Title: PC 34:2

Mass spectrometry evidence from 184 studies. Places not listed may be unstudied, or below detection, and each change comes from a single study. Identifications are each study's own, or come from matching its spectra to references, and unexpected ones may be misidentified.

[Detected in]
blood plasma (Homo sapiens)  24 studies
liver (Mus musculus)  17 studies
blood serum (Homo sapiens)  12 studies
blood plasma (Mus musculus)  10 studies
blood serum (Mus musculus)  7 studies
feces (Homo sapiens)  5 studies
skeletal muscle (Mus musculus)  5 studies
blood plasma (Rattus norvegicus)  5 studies
retina (Mus musculus)  4 studies
cerebral cortex (Mus musculus)  4 studies
head (Drosophila melanogaster)  3 studies
brain (Mus musculus)  3 studies
kidney (Mus musculus)  3 studies
cecal contents (Mus musculus)  3 studies
sciatic nerve (Mus musculus)  3 studies
blood serum (Rattus norvegicus)  3 studies
breast cancer cell lines (Homo sapiens)  2 studies
kidney cancer cell lines (Homo sapiens)  2 studies
liver cancer cell lines (Homo sapiens)  2 studies
prostate cancer cell lines (Homo sapiens)  2 studies
stomach cancer cell lines (Homo sapiens)  2 studies
thyroid cancer cells (Homo sapiens)  2 studies
urinary tract cancer cells (Homo sapiens)  2 studies
subcutaneous adipose tissue (Homo sapiens)  2 studies
urine (Homo sapiens)  2 studies
white adipose tissue (Homo sapiens)  2 studies
Huh-7 Lok cells (Homo sapiens)  2 studies
skeletal muscle (Homo sapiens)  2 studies
liver (Homo sapiens)  2 studies
feces (Mus musculus)  2 studies
heart (Mus musculus)  2 studies
peritoneal macrophages (Mus musculus)  2 studies
bone marrow-derived macrophages (Mus musculus)  2 studies
RAW264.7 cells (Mus musculus)  2 studies
basal ganglia (Mus musculus)  2 studies
cerebellum (Mus musculus)  2 studies
hippocampus (Mus musculus)  2 studies
hypothalamus (Mus musculus)  2 studies
medulla (Mus musculus)  2 studies
midbrain (Mus musculus)  2 studies
olfactory bulb (Mus musculus)  2 studies
pons (Mus musculus)  2 studies
thalamus (Mus musculus)  2 studies
lung airways (Mus musculus)  2 studies
liver (Rattus norvegicus)  2 studies
cultured cells (Trypanosoma brucei brucei)  2 studies
feces (microbial community with Homo sapiens)  2 studies
eggs (Aedes albopictus)  1 study
bulb (Allium sativum)  1 study
shoot (Arabidopsis thaliana)  1 study
leaf (Arabidopsis thaliana)  1 study
root (Arabidopsis thaliana)  1 study
blood plasma (Bos taurus)  1 study
uterine flush (Bos taurus)  1 study
follicular fluid (Bos taurus)  1 study
blood serum (Bos taurus)  1 study
duodenum (Canis lupus familiaris)  1 study
ileum (Canis lupus familiaris)  1 study
skeletal muscle (Danio rerio)  1 study
larva (Danio rerio)  1 study
fruit (Fragaria x ananassa)  1 study
autonomic ganglia cancer cell lines (Homo sapiens)  1 study
biliary tract cancer cell lines (Homo sapiens)  1 study
bone cancer cell lines (Homo sapiens)  1 study
central nervous system cancer cell lines (Homo sapiens)  1 study
endometrium cancer cell lines (Homo sapiens)  1 study
haematopoietic and lymphoid cancer cell lines (Homo sapiens)  1 study
large intestine cancer cell lines (Homo sapiens)  1 study
lung cancer cell lines (Homo sapiens)  1 study
esophagus cancer cell lines (Homo sapiens)  1 study
ovary cancer cell lines (Homo sapiens)  1 study
pancreas cancer cell lines (Homo sapiens)  1 study
pleura cancer cell lines (Homo sapiens)  1 study
salivary gland cancer cell lines (Homo sapiens)  1 study
skin cancer cell lines (Homo sapiens)  1 study
soft tissue cancer cell lines (Homo sapiens)  1 study
upper aerodigestive tract cancer cell lines (Homo sapiens)  1 study
MDA-MB-468 cells (Homo sapiens)  1 study
visceral adipose tissue (Homo sapiens)  1 study
adipocytes (Homo sapiens)  1 study
SKOV3IP1 cells (Homo sapiens)  1 study
bronchoalveolar lavage fluid (Homo sapiens)  1 study
Huh7 cells (Homo sapiens)  1 study
vitreous humor (Homo sapiens)  1 study
GSC 8-11 cells (Homo sapiens)  1 study
pancreatic cyst fluid (Homo sapiens)  1 study
muscle (Homo sapiens)  1 study
cerebrospinal fluid (Homo sapiens)  1 study
AML cell lines (Homo sapiens)  1 study
B-cell ALL cell lines (Homo sapiens)  1 study
B-cell lymphoma cell lines (Homo sapiens)  1 study
CML cell lines (Homo sapiens)  1 study
Ewing sarcoma cell lines (Homo sapiens)  1 study
T-cell ALL cell lines (Homo sapiens)  1 study
T-cell lymphoma cell lines (Homo sapiens)  1 study
bile duct cancer cell lines (Homo sapiens)  1 study
chondrosarcoma cell lines (Homo sapiens)  1 study
colorectal cancer cell lines (Homo sapiens)  1 study
endometrial cancer cell lines (Homo sapiens)  1 study
esophageal cancer cell lines (Homo sapiens)  1 study
giant cell tumor cells (Homo sapiens)  1 study
glioma cells (Homo sapiens)  1 study
other leukemia cell lines (Homo sapiens)  1 study
NSCLC cell lines (Homo sapiens)  1 study
small cell lung cancer cells (Homo sapiens)  1 study
Burkitt lymphoma cell lines (Homo sapiens)  1 study
diffuse large B-cell lymphoma cell lines (Homo sapiens)  1 study
Hodgkin lymphoma cell lines (Homo sapiens)  1 study
medulloblastoma cell lines (Homo sapiens)  1 study
melanoma cell lines (Homo sapiens)  1 study
mesothelioma cell lines (Homo sapiens)  1 study
multiple myeloma cells (Homo sapiens)  1 study
neuroblastoma cell lines (Homo sapiens)  1 study
osteosarcoma cell lines (Homo sapiens)  1 study
ovarian cancer cell lines (Homo sapiens)  1 study
pancreatic cancer cell lines (Homo sapiens)  1 study
soft tissue sarcoma cells (Homo sapiens)  1 study
upper aerodigestive cancer cells (Homo sapiens)  1 study
K562 cells (Homo sapiens)  1 study
iPSC-derived cardiomyocytes (Homo sapiens)  1 study
BT-549 cells (Homo sapiens)  1 study
CD4+ T cells (Homo sapiens)  1 study
breast milk (Homo sapiens)  1 study
jejunum lumen (Homo sapiens)  1 study
melanoma xenograft tumor (Homo sapiens with Mus musculus)  1 study
esophagus (Homo sapiens)  1 study
prostate (Homo sapiens)  1 study
22Rv1 cells (Homo sapiens)  1 study
BE(1)N cells (Homo sapiens)  1 study
BE(2) cells (Homo sapiens)  1 study
CHLA-122 cells (Homo sapiens)  1 study
CHLA-136 cells (Homo sapiens)  1 study
CHLA-15 cells (Homo sapiens)  1 study
CHLA-20 cells (Homo sapiens)  1 study
COG-N-144 cells (Homo sapiens)  1 study
COG-N-145 cells (Homo sapiens)  1 study
induced pluripotent stem cells (Homo sapiens)  1 study
pluripotent stem cells (Homo sapiens)  1 study
definitive endoderm (Homo sapiens)  1 study
anterior foregut endoderm (Homo sapiens)  1 study
lung progenitor cells (Homo sapiens)  1 study
hepatocytes (Homo sapiens)  1 study
HCT116 cells (Homo sapiens)  1 study
umbilical cord blood plasma (Homo sapiens)  1 study
cord blood plasma (Homo sapiens)  1 study
HOG cells (Homo sapiens)  1 study
brain organoids (Homo sapiens)  1 study
HepG2 cells (Homo sapiens)  1 study
prostate cell lines (Homo sapiens)  1 study
adipose stem cells (Homo sapiens)  1 study
intestinal lumen (Homo sapiens)  1 study
stool (Homo sapiens)  1 study
HEK293T cells (Homo sapiens)  1 study
superior frontal grey matter (Homo sapiens)  1 study
superior frontal white matter (Homo sapiens)  1 study
superior parietal grey matter (Homo sapiens)  1 study
superior parietal white matter (Homo sapiens)  1 study
neutrophils (Homo sapiens)  1 study
thyroid (Homo sapiens)  1 study
A375 cells (Homo sapiens)  1 study
amniotic fluid (Homo sapiens)  1 study
hippocampus (Homo sapiens)  1 study
MIA PaCa-2 cells (Homo sapiens)  1 study
frontal cortex (Homo sapiens)  1 study
blood (Homo sapiens)  1 study
foreskin fibroblasts (Homo sapiens with human cytomegalovirus)  1 study
foreskin fibroblasts (Homo sapiens)  1 study
foreskin fibroblasts (Homo sapiens with Human betaherpesvirus 5)  1 study
umbilical vein endothelial cells (Homo sapiens)  1 study
ARPE-19 cells (Homo sapiens)  1 study
MRC-5 cells (Homo sapiens)  1 study
MRC-9 cells (Homo sapiens)  1 study
glioblastoma stem cells (Homo sapiens)  1 study
A549 cells (Homo sapiens)  1 study
foreskin fibroblasts (Human betaherpesvirus 5)  1 study
umbilical vein endothelial cells (Human betaherpesvirus 5)  1 study
ARPE-19 cells (Human betaherpesvirus 5)  1 study
MRC-5 cells (Human betaherpesvirus 5)  1 study
MRC-9 cells (Human betaherpesvirus 5)  1 study
leaf (Lactuca sativa)  1 study
fruit (Malus domestica)  1 study
brain (Mesocricetus auratus)  1 study
juvenile whole animal (Metacarcinus magister)  1 study
whole animal (Metacarcinus magister)  1 study
adrenal gland (Mus musculus)  1 study
brown adipose tissue (Mus musculus)  1 study
ear skin (Mus musculus)  1 study
eye (Mus musculus)  1 study
small intestine (Mus musculus)  1 study
testis (Mus musculus)  1 study
white adipose tissue (Mus musculus)  1 study
embryonic fibroblasts (Mus musculus)  1 study
embryonic stem cells (Mus musculus)  1 study
induced pluripotent stem cells (Mus musculus)  1 study
epididymal white adipose tissue (Mus musculus)  1 study
intestine (Mus musculus)  1 study
proximal small intestine (Mus musculus)  1 study
distal small intestine (Mus musculus)  1 study
gastric antrum (Mus musculus)  1 study
gastric corpus (Mus musculus)  1 study
dorsal root ganglion (Mus musculus)  1 study
epididymal adipose tissue (Mus musculus)  1 study
cecum (Mus musculus)  1 study
cecum (Mus musculus with Bacteroides thetaiotaomicron)  1 study
gastroesophageal junction (Mus musculus)  1 study
entorhinal cortex (Mus musculus)  1 study
primary visual cortex (Mus musculus)  1 study
cortical neurons (Mus musculus)  1 study
activated B cells (Mus musculus)  1 study
CH12 cells (Mus musculus)  1 study
C2C12 cells (Mus musculus)  1 study
blood serum (Mus musculus with Toxoplasma gondii)  1 study
spinal cord (Mus musculus)  1 study
lung (Mus musculus)  1 study
mPDAC1 cells (Mus musculus)  1 study
pancreatic tumor cancer cells (Mus musculus)  1 study
pancreatic cancer cells (Mus musculus)  1 study
embryonic cerebral cortex (Mus musculus)  1 study
CD4+ T cells (Mus musculus)  1 study
portal vein plasma (Mus musculus)  1 study
leaf (Ocimum basilicum)  1 study
blood serum (Oncorhynchus mykiss)  1 study
supraspinatus muscle (Rattus norvegicus)  1 study
distal colon (Rattus norvegicus)  1 study
colon (Rattus norvegicus)  1 study
intestinal neoplasm (Rattus norvegicus)  1 study
hippocampus (Rattus norvegicus)  1 study
gastrocnemius muscle (Rattus norvegicus)  1 study
heart (Rattus norvegicus)  1 study
kidney (Rattus norvegicus)  1 study
lung (Rattus norvegicus)  1 study
brown adipose tissue (Rattus norvegicus)  1 study
white adipose tissue (Rattus norvegicus)  1 study
cultured cells (Saccharomyces cerevisiae)  1 study
adult female worms (Schistosoma mansoni)  1 study
fruit (Solanum lycopersicum)  1 study

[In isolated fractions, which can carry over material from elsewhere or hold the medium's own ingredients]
culture medium (Homo sapiens)  1 study
endometrial mesenchymal stem cells, culture medium (Homo sapiens)  1 study
blood plasma, HDL (Homo sapiens)  1 study
frontal cortex, extracellular vesicles (Homo sapiens)  1 study
gastric antrum, isolated glands (Mus musculus)  1 study
gastric corpus, isolated glands (Mus musculus)  1 study
RAW264.7 cells, dense microsomes (Mus musculus)  1 study
RAW264.7 cells, mitochondria (Mus musculus)  1 study
RAW264.7 cells, nucleus (Mus musculus)  1 study
RAW264.7 cells, plasma membrane (Mus musculus)  1 study
culture medium (Mus musculus)  1 study
skeletal muscle, mitochondria (Mus musculus)  1 study
gastrocnemius muscle, mitochondria (Rattus norvegicus)  1 study

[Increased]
plasma of mice bearing A375 human melanoma xenografts; long-chain triglyceride ketogenic diet vs control diet: 2.2-fold (n=11)
plasma of mice bearing A375 human melanoma xenografts; LCT-MCT ketogenic diet vs control diet: 1.9-fold (n=10)
plasma of mice bearing WM3000 human melanoma xenografts; long-chain triglyceride ketogenic diet vs control diet: 3.2-fold (n=12)
plasma of mice bearing WM3000 human melanoma xenografts; LCT-MCT ketogenic diet vs control diet: 2.8-fold (n=12); this study has 4 more such comparisons
brain of 8-10 week old male C57BL/6J mice; Fads2 knockout vs wild type: 1.9-fold (n=3)
colon of rats; fish oil vs control: 1.5-fold (n=3)
epididymal white adipose tissue of adult male C57BL/6J mice; ketamine anesthesia vs cervical dislocation: 1.7-fold (n=8)
esophageal biopsy tissue from patients; esophageal adenocarcinoma vs healthy normal esophagus: 2.1-fold (n=10)
eye of 8-10 week old male C57BL/6J mice; Fads2 knockout vs wild type: 1.5-fold (n=3)
stool of healthy adult volunteers; exclusive enteral nutrition diet vs omnivore diet: 3.4-fold (n=10)
whole 7-day-old zebrafish larvae; ndufs2-/- vs wild type: 1.8-fold (n=3)
mouse mPDAC1 pancreatic cancer cells cultured in RPMI; tung oil-BSA vs fatty acid-free BSA, cells in RPMI: 3.1-fold (n=3)
KrasG12D; Trp53-null mouse pancreatic ductal adenocarcinoma cells (mPDAC1) cultured in RPMI-1640; lipid-depleted vs lipid-replete serum, in RPMI: 2.4-fold (n=3)
testis of 8-10 week old male C57BL/6J mice; Fads2 knockout vs wild type: 2.1-fold (n=3)
human urine; focal segmental glomerulosclerosis vs healthy: 2.2-fold (n=9)
human urine; minimal change disease vs healthy: 2-fold (n=10)
urine of adult human donors; diabetic kidney disease vs healthy control: 7.6-fold (n=15)

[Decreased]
blood plasma of male C57BL/6 mice; high-fat diet vs control diet, at 16 weeks: 1.6-fold (n=10)
human blood plasma; pancreatic cancer vs healthy: 1.8-fold (n=104)
cecal contents of C57BL/6J mice; vancomycin vs placebo, both on high-fat diet: 1.7-fold (n=4)
intracellular metabolites of Sinorhizobium meliloti Rm2011 cells grown in M9 minimal medium with sucrose; pSymA deletion vs wild type: 1.7-fold (n=5)
culture medium conditioned by mouse OP9 stromal cells vs DMEM culture medium incubated without cells; stromal cell conditioned medium vs unconditioned medium: 1.6-fold (n=5)
human K562 cells; 1000 nM methotrexate (24 h) vs vehicle: 1.6-fold (n=10)
human MDA-MB-468 breast cancer cells; 370 µM homocysteine for 24 h vs 100 µM methionine at 0 h: 1.5-fold (n=4)
human MDA-MB-468 breast cancer cells; 370 µM homocysteine for 48 h vs 100 µM methionine at 0 h: 2-fold (n=4)
femoral muscle of male C57BL/6J mice; aged (112 weeks) vs young (8 weeks): 1.5-fold (n=5)
urine of adult human donors; Alport syndrome vs diabetic kidney disease: 4.9-fold (n=15)

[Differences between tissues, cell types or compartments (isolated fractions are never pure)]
Mus musculus; bone marrow-derived macrophages vs resident peritoneal macrophages: 5.9-fold lower (n=6)
Homo sapiens; cord blood vs first trimester maternal plasma: 2.7-fold lower (n=44)
Mus musculus; gastric corpus vs gastric antrum: 2.6-fold lower (n=6)